Title: Chromatin-enriched proteins of dark-grown Arabidopsis al6 mutant seedlings on jasmonic acid versus mock medium

Seedlings of an Arabidopsis thaliana T-DNA insertion mutant in ALFIN-LIKE 6 were grown for five days in darkness, either on 50 µM jasmonic acid or on medium with DMSO alone. ALFIN-LIKE 6 is a PHD-finger protein that reads histone H3 trimethylated at lysine 4. Mutant seedlings show a weakened jasmonate-induced shortening of the hypocotyl. Chromatin from the shoots was enriched after formaldehyde cross-linking and stringent denaturing washes.

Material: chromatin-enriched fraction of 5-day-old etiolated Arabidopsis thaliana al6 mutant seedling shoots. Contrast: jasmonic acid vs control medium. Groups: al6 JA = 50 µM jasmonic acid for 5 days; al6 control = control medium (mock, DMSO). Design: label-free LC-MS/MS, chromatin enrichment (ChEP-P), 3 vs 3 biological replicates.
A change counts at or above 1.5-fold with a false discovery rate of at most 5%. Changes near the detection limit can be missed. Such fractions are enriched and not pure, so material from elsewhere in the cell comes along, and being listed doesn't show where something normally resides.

Of 1345 proteins compared, 62 were higher and 14 lower in “al6 JA” than in “al6 control”.

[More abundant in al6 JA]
Gene,Description,Factor,q
TSA1,"Tryptophan synthase alpha chain, chloroplastic",75-fold,0.0005
JAL35,Jacalin-related lectin 35,46-fold,0.0005
ARGAH2,"Arginase 2, chloroplastic/mitochondrial",32-fold,0.002
HSP70-14,Heat shock 70 kDa protein 14,18-fold,0.002
DHAR1,"Glutathione S-transferase DHAR1, mitochondrial",12-fold,0.004
NMT2,Phosphoethanolamine N-methyltransferase 2,11-fold,0.05
ANN4,Annexin D4,11-fold,0.003
ANN1,Annexin D1,11-fold,0.004
JAL22,Jacalin-related lectin 22,10-fold,0.009
At1g29470,Probable methyltransferase PMT24,8.5-fold,0.04
UGT78D1,Flavonol-3-O-rhamnosyltransferase,8.3-fold,0.02
GSTU5,Glutathione S-transferase U5,8.1-fold,0.02
PHOT2,Phototropin-2,6.8-fold,0.03
ANN2,Annexin D2,5.8-fold,0.005
At3g55410,"2-oxoglutarate dehydrogenase, E1 component",5.5-fold,0.02
OASC,"Cysteine synthase, mitochondrial",5.4-fold,0.009
PGM1,"2,3-bisphosphoglycerate-independent phosphoglycerate mutase 1",4.9-fold,0.04
ABCF3,ABC transporter F family member 3,4.9-fold,0.04
AT5G62700.1,tubulin beta chain 3,4.8-fold,0.05
JAL33,Jacalin-related lectin 33,4.4-fold,0.05
GSTU19,Glutathione S-transferase U19,4-fold,0.02
GLU2,"Ferredoxin-dependent glutamate synthase 2, chloroplastic",2.9-fold,0.04

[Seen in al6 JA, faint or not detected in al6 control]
Gene,Name,Replicates detected
BGLU18/BGLU24,Beta-D-glucopyranosyl abscisate beta-glucosidase,3/3
AT3G28300.1,Protein of unknown function (DUF677),3/3
CORI3,Cystine lyase CORI3,3/3
AOC2,"Allene oxide cyclase 2, chloroplastic",3/3
JAL5,Jacalin-related lectin 5,3/3
PPC3,Phosphoenolpyruvate carboxylase 3,3/3
BGLU21,Beta-glucosidase 21,3/3
JAL41,Jacalin-related lectin 41,3/3
MBP1,Myrosinase-binding protein 1,3/3
BGLU22,Beta-glucosidase 22,3/3
NSP4,Thiohydroximate-O-sulfate sulfur/sulfate-lyase (nitrile-forming) NSP4,3/3
MDAR3,Monodehydroascorbate reductase 3,3/3
CYP705A5,Cytochrome P450 705A5,3/3
At4g18440,L-Aspartase-like family protein,3/3
At3g20940,"cytochrome P450, family 705, subfamily A, polypeptide 30",3/3
CINV1,Alkaline/neutral invertase CINV1,3/3
ASA1,"Anthranilate synthase alpha subunit 1, chloroplastic",3/3
SAR1B/SAR1A,Small COPII coat GTPase SAR1B,3/3
PGDH2,"D-3-phosphoglycerate dehydrogenase 2, chloroplastic",3/3
AAE12/AAE20,"Probable acyl-activating enzyme 12, peroxisomal",3/3
P5CSA,Delta-1-pyrroline-5-carboxylate synthase A,3/3
CYP705A12,Cytochrome P450 705A12,3/3
ANN3,Annexin D3,3/3
PAI2,"N-(5'-phosphoribosyl)anthranilate isomerase 2, chloroplastic",3/3
ILL4,IAA-amino acid hydrolase ILR1-like 4,3/3
MSRB7,Peptide methionine sulfoxide reductase B7,3/3
CYP81F4,Cytochrome P450 81F4,3/3
TMN2,Transmembrane 9 superfamily member 2,3/3
CYP708A2,Cytochrome P450 708A2,3/3
SDR4,Short-chain dehydrogenase reductase 4,3/3
UGT74B1,UDP-glycosyltransferase 74B1,3/3
At4g33120,S-adenosyl-L-methionine-dependent methyltransferases superfamily protein,3/3
At5g23830,MD-2-related lipid recognition domain-containing protein,3/3
At5g42850,Thioredoxin-like protein Clot,3/3
THAS1,Thalianol synthase 1,3/3
F-ATMBP,Myrosinase-binding protein 2,3/3
CYP71A16,Cytochrome P450 71A16,3/3
CYP71A20,Cytochrome P450 71A20,3/3
UGT76B1,UDP-glycosyltransferase 76B1,3/3
GSTF6/GSTF7,Glutathione S-transferase F6,3/3

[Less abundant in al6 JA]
Gene,Protein,Factor,q
HSP70-15,Heat shock 70 kDa protein 15,8.8-fold,0.002
GLO1,Glycolate oxidase 1,5.5-fold,0.02
TUBB4,Tubulin beta-4 chain,3.8-fold,0.05
At2g40660,"Nucleic acid-binding, OB-fold-like protein",3.4-fold,0.03
PPC2,Phosphoenolpyruvate carboxylase 2,3.2-fold,0.04
RGGB,RGG repeats nuclear RNA binding protein B,3.2-fold,0.04

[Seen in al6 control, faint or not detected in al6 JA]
Id,Protein,Replicates detected
At1g15270,Translation machinery associated TMA7,3/3
SAR1A/SAR1B,Small COPII coat GTPase SAR1A,3/3
GDH1,"Glycine cleavage system H protein 1, mitochondrial",3/3
TUBB8,Tubulin beta-8 chain,3/3
SPDSYN2,Spermidine synthase 2,3/3
CSP41A,"Chloroplast stem-loop binding protein of 41 kDa a, chloroplastic",3/3
DHAR3,"Glutathione S-transferase DHAR3, chloroplastic",3/3
AT1G56050.1,GTP-binding protein-related,3/3

Jasmonate still induces its typical markers in the mutant, including AOC2, CORI3, MBP1, several jacalin-related lectins and beta-glucosidases. Annexins and most glutathione S-transferases are also higher. Most of these proteins are cytoplasmic, so the enriched fraction still contains abundant non-chromatin proteins.